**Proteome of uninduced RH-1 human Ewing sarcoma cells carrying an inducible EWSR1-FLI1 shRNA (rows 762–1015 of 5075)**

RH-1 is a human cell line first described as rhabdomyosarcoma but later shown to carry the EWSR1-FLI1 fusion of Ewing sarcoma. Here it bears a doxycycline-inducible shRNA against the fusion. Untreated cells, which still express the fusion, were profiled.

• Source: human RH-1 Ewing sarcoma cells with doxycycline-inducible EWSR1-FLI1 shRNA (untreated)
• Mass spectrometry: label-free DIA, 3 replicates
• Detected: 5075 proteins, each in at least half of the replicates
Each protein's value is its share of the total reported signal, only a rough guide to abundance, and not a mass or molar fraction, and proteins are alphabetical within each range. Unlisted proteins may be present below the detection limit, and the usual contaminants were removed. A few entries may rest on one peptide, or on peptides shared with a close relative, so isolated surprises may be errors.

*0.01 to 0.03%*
{"Gene": "ABCF2", "Protein name": "ATP-binding cassette sub-family F member 2"}
{"Gene": "ACTL6A", "Protein name": "Actin-like protein 6A"}
{"Gene": "ACTR1A", "Protein name": "Alpha-centractin"}
{"Gene": "ADH5", "Protein name": "Alcohol dehydrogenase class-3"}
{"Gene": "ADSS2", "Protein name": "Adenylosuccinate synthetase isozyme 2"}
{"Gene": "AGL", "Protein name": "Glycogen debranching enzyme"}
{"Gene": "AIFM1", "Protein name": "Apoptosis-inducing factor 1, mitochondrial"}
{"Gene": "AIMP1", "Protein name": "Aminoacyl tRNA synthase complex-interacting multifunctional protein 1"}
{"Gene": "AIMP2", "Protein name": "Aminoacyl tRNA synthase complex-interacting multifunctional protein 2"}
{"Gene": "AKR1B1", "Protein name": "Aldo-keto reductase family 1 member B1"}
{"Gene": "ALDH16A1", "Protein name": "Aldehyde dehydrogenase family 16 member A1"}
{"Gene": "ALDH3A2", "Protein name": "Aldehyde dehydrogenase family 3 member A2"}
{"Gene": "ALDH9A1", "Protein name": "4-trimethylaminobutyraldehyde dehydrogenase"}
{"Gene": "ANKRD17", "Protein name": "Ankyrin repeat domain-containing protein 17"}
{"Gene": "ANP32A", "Protein name": "Acidic leucine-rich nuclear phosphoprotein 32 family member A"}
{"Gene": "AP1B1", "Protein name": "AP-1 complex subunit beta-1"}
{"Gene": "APOE", "Protein name": "Apolipoprotein E"}
{"Gene": "ARCN1", "Protein name": "Coatomer subunit delta"}
{"Gene": "ARIH2", "Protein name": "E3 ubiquitin-protein ligase ARIH2"}
{"Gene": "ARPC2", "Protein name": "Actin-related protein 2/3 complex subunit 2"}
{"Gene": "ATP5MG", "Protein name": "ATP synthase F(0) complex subunit g, mitochondrial"}
{"Gene": "ATP5PB", "Protein name": "ATP synthase peripheral stalk subunit b, mitochondrial"}
{"Gene": "ATP6V1A", "Protein name": "V-type proton ATPase catalytic subunit A"}
{"Gene": "ATP6V1C1", "Protein name": "V-type proton ATPase subunit C 1"}
{"Gene": "ATXN2L", "Protein name": "Ataxin-2-like protein"}
{"Gene": "BCAT1", "Protein name": "Branched-chain-amino-acid aminotransferase, cytosolic"}
{"Gene": "BCLAF1", "Protein name": "Bcl-2-associated transcription factor 1"}
{"Gene": "BOD1L1", "Protein name": "Biorientation of chromosomes in cell division protein 1-like 1"}
{"Gene": "BTF3L4", "Protein name": "Transcription factor BTF3 homolog 4"}
{"Gene": "BZW1", "Protein name": "eIF5-mimic protein 2"}
{"Gene": "CALM1", "Protein name": "Calmodulin"}
{"Gene": "CALU", "Protein name": "Calumenin"}
{"Gene": "CAMSAP2", "Protein name": "Calmodulin-regulated spectrin-associated protein 2"}
{"Gene": "CARS2", "Protein name": "Probable cysteine--tRNA ligase, mitochondrial"}
{"Gene": "CBX3", "Protein name": "Chromobox protein homolog 3"}
{"Gene": "CCDC47", "Protein name": "PAT complex subunit CCDC47"}
{"Gene": "CCDC93", "Protein name": "Coiled-coil domain-containing protein 93"}
{"Gene": "CDC37", "Protein name": "Hsp90 co-chaperone Cdc37"}
{"Gene": "CLUH", "Protein name": "Clustered mitochondria protein homolog"}
{"Gene": "CNOT1", "Protein name": "CCR4-NOT transcription complex subunit 1"}
{"Gene": "COPS4", "Protein name": "COP9 signalosome complex subunit 4"}
{"Gene": "CORO1B", "Protein name": "Coronin-1B"}
{"Gene": "CORO1C", "Protein name": "Coronin-1C"}
{"Gene": "CPSF1", "Protein name": "Cleavage and polyadenylation specificity factor subunit 1"}
{"Gene": "CPSF6", "Protein name": "Cleavage and polyadenylation specificity factor subunit 6"}
{"Gene": "CPT1A", "Protein name": "Carnitine O-palmitoyltransferase 1, liver isoform"}
{"Gene": "CTNNA1", "Protein name": "Catenin alpha-1"}
{"Gene": "CTNND1", "Protein name": "Catenin delta-1"}
{"Gene": "CUL1", "Protein name": "Cullin-1"}
{"Gene": "CYB5B", "Protein name": "Cytochrome b5 type B"}
{"Gene": "CYRIA", "Protein name": "CYFIP-related Rac1 interactor A"}
{"Gene": "DBR1", "Protein name": "Lariat debranching enzyme"}
{"Gene": "DDX27", "Protein name": "Probable ATP-dependent RNA helicase DDX27"}
{"Gene": "DDX42", "Protein name": "ATP-dependent RNA helicase DDX42"}
{"Gene": "DEK", "Protein name": "Protein DEK"}
{"Gene": "DHX16", "Protein name": "Pre-mRNA-splicing factor ATP-dependent RNA helicase DHX16"}
{"Gene": "DIAPH1", "Protein name": "Protein diaphanous homolog 1"}
{"Gene": "DKC1", "Protein name": "H/ACA ribonucleoprotein complex subunit DKC1"}
{"Gene": "DOCK5", "Protein name": "Dedicator of cytokinesis protein 5"}
{"Gene": "DPYSL4", "Protein name": "Dihydropyrimidinase-related protein 4"}
{"Gene": "DRG1", "Protein name": "Developmentally-regulated GTP-binding protein 1"}
{"Gene": "DYNC1I2", "Protein name": "Cytoplasmic dynein 1 intermediate chain 2"}
{"Gene": "DYNC1LI1", "Protein name": "Cytoplasmic dynein 1 light intermediate chain 1"}
{"Gene": "DYNLL1", "Protein name": "Dynein light chain 1, cytoplasmic"}
{"Gene": "ECPAS", "Protein name": "Proteasome adapter and scaffold protein ECM29"}
{"Gene": "EDF1", "Protein name": "Endothelial differentiation-related factor 1"}
{"Gene": "EIF2S3", "Protein name": "Eukaryotic translation initiation factor 2 subunit 3"}
{"Gene": "EIF3K", "Protein name": "Eukaryotic translation initiation factor 3 subunit K"}
{"Gene": "ELP1", "Protein name": "Elongator complex protein 1"}
{"Gene": "EMC1", "Protein name": "ER membrane protein complex subunit 1"}
{"Gene": "EMD", "Protein name": "Emerin"}
{"Gene": "ERP29", "Protein name": "Endoplasmic reticulum resident protein 29"}
{"Gene": "FADS2", "Protein name": "Acyl-CoA 6-desaturase"}
{"Gene": "FCF1", "Protein name": "rRNA-processing protein FCF1 homolog"}
{"Gene": "FLII", "Protein name": "Protein flightless-1 homolog"}
{"Gene": "FN1", "Protein name": "Fibronectin"}
{"Gene": "FTSJ3", "Protein name": "pre-rRNA 2'-O-ribose RNA methyltransferase FTSJ3"}
{"Gene": "FUBP3", "Protein name": "Far upstream element-binding protein 3"}
{"Gene": "GAPVD1", "Protein name": "GTPase-activating protein and VPS9 domain-containing protein 1"}
{"Gene": "GNB1", "Protein name": "Guanine nucleotide-binding protein G(I)/G(S)/G(T) subunit beta-1"}
{"Gene": "GPATCH4", "Protein name": "G patch domain-containing protein 4"}
{"Gene": "GPS1", "Protein name": "COP9 signalosome complex subunit 1"}
{"Gene": "GSPT1", "Protein name": "Eukaryotic peptide chain release factor GTP-binding subunit ERF3A"}
{"Gene": "GSR", "Protein name": "Glutathione reductase, mitochondrial"}
{"Gene": "GSTM3", "Protein name": "Glutathione S-transferase Mu 3"}
{"Gene": "GTPBP4", "Protein name": "GTP-binding protein 4"}
{"Gene": "HARS1", "Protein name": "Histidine--tRNA ligase, cytoplasmic"}
{"Gene": "HAT1", "Protein name": "Histone acetyltransferase type B catalytic subunit"}
{"Gene": "HCLS1", "Protein name": "Hematopoietic lineage cell-specific protein"}
{"Gene": "HEATR1", "Protein name": "HEAT repeat-containing protein 1"}
{"Gene": "HK1", "Protein name": "Hexokinase-1"}
{"Gene": "HK2", "Protein name": "Hexokinase-2"}
{"Gene": "HMGCS1", "Protein name": "Hydroxymethylglutaryl-CoA synthase, cytoplasmic"}
{"Gene": "HMGN1", "Protein name": "Non-histone chromosomal protein HMG-14"}
{"Gene": "HNRNPAB", "Protein name": "Heterogeneous nuclear ribonucleoprotein A/B"}
{"Gene": "HNRNPH2", "Protein name": "Heterogeneous nuclear ribonucleoprotein H2"}
{"Gene": "HOXC10", "Protein name": "Homeobox protein Hox-C10"}
{"Gene": "IDE", "Protein name": "Insulin-degrading enzyme"}
{"Gene": "IPO9", "Protein name": "Importin-9"}
{"Gene": "IQGAP2", "Protein name": "Ras GTPase-activating-like protein IQGAP2"}
{"Gene": "KALRN", "Protein name": "Kalirin"}
{"Gene": "KATNAL2", "Protein name": "Katanin p60 ATPase-containing subunit A-like 2"}
{"Gene": "KPNA4", "Protein name": "Importin subunit alpha-3"}
{"Gene": "KTN1", "Protein name": "Kinectin"}
{"Gene": "LAMA3", "Protein name": "Laminin subunit alpha-3"}
{"Gene": "LBR", "Protein name": "Delta(14)-sterol reductase LBR"}
{"Gene": "LIMA1", "Protein name": "LIM domain and actin-binding protein 1"}
{"Gene": "LMAN2", "Protein name": "Vesicular integral-membrane protein VIP36"}
{"Gene": "LRRC47", "Protein name": "Leucine-rich repeat-containing protein 47"}
{"Gene": "LUC7L2", "Protein name": "Putative RNA-binding protein Luc7-like 2"}
{"Gene": "LYAR", "Protein name": "Cell growth-regulating nucleolar protein"}
{"Gene": "MAP1B", "Protein name": "Microtubule-associated protein 1B"}
{"Gene": "MDN1", "Protein name": "Midasin"}
{"Gene": "ME2", "Protein name": "NAD-dependent malic enzyme, mitochondrial"}
{"Gene": "MIF", "Protein name": "Macrophage migration inhibitory factor"}
{"Gene": "MRC2", "Protein name": "C-type mannose receptor 2"}
{"Gene": "MRPL45", "Protein name": "Large ribosomal subunit protein mL45"}
{"Gene": "MRTO4", "Protein name": "mRNA turnover protein 4 homolog"}
{"Gene": "MSH2", "Protein name": "DNA mismatch repair protein Msh2"}
{"Gene": "MTHFD2", "Protein name": "Bifunctional methylenetetrahydrofolate dehydrogenase/cyclohydrolase, mitochondrial"}
{"Gene": "MYG1", "Protein name": "MYG1 exonuclease"}
{"Gene": "NACA2", "Protein name": "Nascent polypeptide-associated complex subunit alpha-2"}
{"Gene": "NAMPT", "Protein name": "Nicotinamide phosphoribosyltransferase"}
{"Gene": "NAT10", "Protein name": "RNA cytidine acetyltransferase"}
{"Gene": "NAXE", "Protein name": "NAD(P)H-hydrate epimerase"}
{"Gene": "NCAPH", "Protein name": "Condensin complex subunit 2"}
{"Gene": "NDUFB11", "Protein name": "NADH dehydrogenase [ubiquinone] 1 beta subcomplex subunit 11, mitochondrial"}
{"Gene": "NEDD4L", "Protein name": "E3 ubiquitin-protein ligase NEDD4-like"}
{"Gene": "NLE1", "Protein name": "Notchless protein homolog 1"}
{"Gene": "NLN", "Protein name": "Neurolysin, mitochondrial"}
{"Gene": "NMT1", "Protein name": "Glycylpeptide N-tetradecanoyltransferase 1"}
{"Gene": "NNT", "Protein name": "NAD(P) transhydrogenase, mitochondrial"}
{"Gene": "NOLC1", "Protein name": "Nucleolar and coiled-body phosphoprotein 1"}
{"Gene": "NPLOC4", "Protein name": "Nuclear protein localization protein 4 homolog"}
{"Gene": "NSF", "Protein name": "Vesicle-fusing ATPase"}
{"Gene": "NSMCE3", "Protein name": "Non-structural maintenance of chromosomes element 3 homolog"}
{"Gene": "NUDCD1", "Protein name": "NudC domain-containing protein 1"}
{"Gene": "NUDT21", "Protein name": "Cleavage and polyadenylation specificity factor subunit 5"}
{"Gene": "NUP133", "Protein name": "Nuclear pore complex protein Nup133"}
{"Gene": "NUP205", "Protein name": "Nuclear pore complex protein Nup205"}
{"Gene": "NUP93", "Protein name": "Nuclear pore complex protein Nup93"}
{"Gene": "OAT", "Protein name": "Ornithine aminotransferase, mitochondrial"}
{"Gene": "OGA", "Protein name": "Protein O-GlcNAcase"}
{"Gene": "OGDH", "Protein name": "2-oxoglutarate dehydrogenase complex component E1"}
{"Gene": "PAK4", "Protein name": "Serine/threonine-protein kinase PAK 4"}
{"Gene": "PARD3", "Protein name": "Partitioning defective 3 homolog"}
{"Gene": "PBK", "Protein name": "Lymphokine-activated killer T-cell-originated protein kinase"}
{"Gene": "PCYOX1", "Protein name": "Prenylcysteine oxidase 1"}
{"Gene": "PDCD5", "Protein name": "Programmed cell death protein 5"}
{"Gene": "PDHA1", "Protein name": "Pyruvate dehydrogenase E1 component subunit alpha, somatic form, mitochondrial"}
{"Gene": "PDS5A", "Protein name": "Sister chromatid cohesion protein PDS5 homolog A"}
{"Gene": "PELP1", "Protein name": "Proline-, glutamic acid- and leucine-rich protein 1"}
{"Gene": "PES1", "Protein name": "Pescadillo homolog"}
{"Gene": "PGAM4", "Protein name": "Probable phosphoglycerate mutase 4"}
{"Gene": "PGAM5", "Protein name": "Serine/threonine-protein phosphatase PGAM5, mitochondrial"}
{"Gene": "PGM2", "Protein name": "Phosphopentomutase"}
{"Gene": "PHYHD1", "Protein name": "Phytanoyl-CoA dioxygenase domain-containing protein 1"}
{"Gene": "PLAA", "Protein name": "Phospholipase A-2-activating protein"}
{"Gene": "PLCB4", "Protein name": "1-phosphatidylinositol 4,5-bisphosphate phosphodiesterase beta-4"}
{"Gene": "PLCD1", "Protein name": "1-phosphatidylinositol 4,5-bisphosphate phosphodiesterase delta-1"}
{"Gene": "PLCG1", "Protein name": "1-phosphatidylinositol 4,5-bisphosphate phosphodiesterase gamma-1"}
{"Gene": "PLD3", "Protein name": "5'-3' exonuclease PLD3"}
{"Gene": "PLOD1", "Protein name": "Procollagen-lysine,2-oxoglutarate 5-dioxygenase 1"}
{"Gene": "PLS3", "Protein name": "Plastin-3"}
{"Gene": "PNN", "Protein name": "Pinin"}
{"Gene": "PNP", "Protein name": "Purine nucleoside phosphorylase"}
{"Gene": "POLR2B", "Protein name": "DNA-directed RNA polymerase II subunit RPB2"}
{"Gene": "PPM1B", "Protein name": "Protein phosphatase 1B"}
{"Gene": "PRRC2C", "Protein name": "Protein PRRC2C"}
{"Gene": "PSIP1", "Protein name": "PC4 and SFRS1-interacting protein"}
{"Gene": "PSMA3", "Protein name": "Proteasome subunit alpha type-3"}
{"Gene": "PSMA7", "Protein name": "Proteasome subunit alpha type-7"}
{"Gene": "PSMB2", "Protein name": "Proteasome subunit beta type-2"}
{"Gene": "PSMD5", "Protein name": "26S proteasome non-ATPase regulatory subunit 5"}
{"Gene": "PSMD6", "Protein name": "26S proteasome non-ATPase regulatory subunit 6"}
{"Gene": "PSME3", "Protein name": "Proteasome activator complex subunit 3"}
{"Gene": "PTMS", "Protein name": "Parathymosin"}
{"Gene": "PTPA", "Protein name": "Serine/threonine-protein phosphatase 2A activator"}
{"Gene": "PTPN12", "Protein name": "Tyrosine-protein phosphatase non-receptor type 12"}
{"Gene": "PYGB", "Protein name": "Glycogen phosphorylase, brain form"}
{"Gene": "RAB10", "Protein name": "Ras-related protein Rab-10"}
{"Gene": "RAB14", "Protein name": "Ras-related protein Rab-14"}
{"Gene": "RAB21", "Protein name": "Ras-related protein Rab-21"}
{"Gene": "RAB35", "Protein name": "Ras-related protein Rab-35"}
{"Gene": "RAD50", "Protein name": "DNA repair protein RAD50"}
{"Gene": "RBM25", "Protein name": "RNA-binding protein 25"}
{"Gene": "RBM8A", "Protein name": "RNA-binding protein 8A"}
{"Gene": "RDH11", "Protein name": "Retinol dehydrogenase 11"}
{"Gene": "RIF1", "Protein name": "Telomere-associated protein RIF1"}
{"Gene": "RNPS1", "Protein name": "RNA-binding protein with serine-rich domain 1"}
{"Gene": "RPAP3", "Protein name": "RNA polymerase II-associated protein 3"}
{"Gene": "RRP1B", "Protein name": "Ribosomal RNA processing protein 1 homolog B"}
{"Gene": "RTRAF", "Protein name": "RNA transcription, translation and transport factor protein"}
{"Gene": "SACS", "Protein name": "Sacsin"}
{"Gene": "SAMM50", "Protein name": "Sorting and assembly machinery component 50 homolog"}
{"Gene": "SARNP", "Protein name": "SAP domain-containing ribonucleoprotein"}
{"Gene": "SARS1", "Protein name": "Serine--tRNA ligase, cytoplasmic"}
{"Gene": "SCAMP3", "Protein name": "Secretory carrier-associated membrane protein 3"}
{"Gene": "SEC31A", "Protein name": "Protein transport protein Sec31A"}
{"Gene": "SELENOO", "Protein name": "Protein adenylyltransferase SelO, mitochondrial"}
{"Gene": "SFXN1", "Protein name": "Sideroflexin-1"}
{"Gene": "SLC1A5", "Protein name": "Neutral amino acid transporter B(0)"}
{"Gene": "SLC25A5", "Protein name": "ADP/ATP translocase 2"}
{"Gene": "SLC25A6", "Protein name": "ADP/ATP translocase 3"}
{"Gene": "SLC3A2", "Protein name": "Amino acid transporter heavy chain SLC3A2"}
{"Gene": "SMARCA4", "Protein name": "SWI/SNF-related matrix-associated actin-dependent regulator of chromatin subfamily A member 4"}
{"Gene": "SMARCA5", "Protein name": "SWI/SNF-related matrix-associated actin-dependent regulator of chromatin subfamily A member 5"}
{"Gene": "SMARCC1", "Protein name": "SWI/SNF complex subunit SMARCC1"}
{"Gene": "SMARCC2", "Protein name": "SWI/SNF complex subunit SMARCC2"}
{"Gene": "SMARCD1", "Protein name": "SWI/SNF-related matrix-associated actin-dependent regulator of chromatin subfamily D member 1"}
{"Gene": "SMCHD1", "Protein name": "Structural maintenance of chromosomes flexible hinge domain-containing protein 1"}
{"Gene": "SMU1", "Protein name": "WD40 repeat-containing protein SMU1"}
{"Gene": "SON", "Protein name": "Protein SON"}
{"Gene": "SRCAP", "Protein name": "Helicase SRCAP"}
{"Gene": "SRM", "Protein name": "Spermidine synthase"}
{"Gene": "SRP14", "Protein name": "Signal recognition particle 14 kDa protein"}
{"Gene": "SRP54", "Protein name": "Signal recognition particle subunit SRP54"}
{"Gene": "SRSF2", "Protein name": "Serine/arginine-rich splicing factor 2"}
{"Gene": "SSR1", "Protein name": "Translocon-associated protein subunit alpha"}
{"Gene": "STT3A", "Protein name": "Dolichyl-diphosphooligosaccharide--protein glycosyltransferase subunit STT3A"}
{"Gene": "SUB1", "Protein name": "Activated RNA polymerase II transcriptional coactivator p15"}
{"Gene": "SYN1", "Protein name": "Synapsin-1"}
{"Gene": "TALDO1", "Protein name": "Transaldolase"}
{"Gene": "TBRG4", "Protein name": "FAST kinase domain-containing protein 4"}
{"Gene": "TENM4", "Protein name": "Teneurin-4"}
{"Gene": "TFG", "Protein name": "Protein TFG"}
{"Gene": "THOP1", "Protein name": "Thimet oligopeptidase"}
{"Gene": "TNPO3", "Protein name": "Transportin-3"}
{"Gene": "TOMM22", "Protein name": "Mitochondrial import receptor subunit TOM22 homolog"}
{"Gene": "TOMM40", "Protein name": "Mitochondrial import receptor subunit TOM40 homolog"}
{"Gene": "TP53BP1", "Protein name": "TP53-binding protein 1"}
{"Gene": "TPT1", "Protein name": "Translationally-controlled tumor protein"}
{"Gene": "TRIO", "Protein name": "Triple functional domain protein"}
{"Gene": "TUBA4A", "Protein name": "Tubulin alpha-4A chain"}
{"Gene": "TUBA8", "Protein name": "Tubulin alpha-8 chain"}
{"Gene": "TUBAL3", "Protein name": "Tubulin alpha chain-like 3"}
{"Gene": "U2SURP", "Protein name": "U2 snRNP-associated SURP motif-containing protein"}
{"Gene": "UBA6", "Protein name": "Ubiquitin-like modifier-activating enzyme 6"}
{"Gene": "UBAP2L", "Protein name": "Ubiquitin-associated protein 2-like"}
{"Gene": "UBE2L3", "Protein name": "Ubiquitin-conjugating enzyme E2 L3"}
{"Gene": "UBE2N", "Protein name": "Ubiquitin-conjugating enzyme E2 N"}
{"Gene": "UMPS", "Protein name": "Uridine 5'-monophosphate synthase"}
{"Gene": "USP11", "Protein name": "Ubiquitin carboxyl-terminal hydrolase 11"}
{"Gene": "USP7", "Protein name": "Ubiquitin carboxyl-terminal hydrolase 7"}
{"Gene": "USP9X", "Protein name": "Ubiquitin carboxyl-terminal hydrolase 9X"}
{"Gene": "UTS2", "Protein name": "Urotensin-2"}
{"Gene": "VAPA", "Protein name": "Vesicle-associated membrane protein-associated protein A"}
{"Gene": "VPS35", "Protein name": "Vacuolar protein sorting-associated protein 35"}
{"Gene": "WARS1", "Protein name": "Tryptophan--tRNA ligase, cytoplasmic"}
{"Gene": "WDR12", "Protein name": "Ribosome biogenesis protein WDR12"}
{"Gene": "XPO7", "Protein name": "Exportin-7"}
{"Gene": "XRN2", "Protein name": "5'-3' exoribonuclease 2"}
{"Gene": "ZNF326", "Protein name": "DBIRD complex subunit ZNF326"}
{"Gene": "ZYX", "Protein name": "Zyxin"}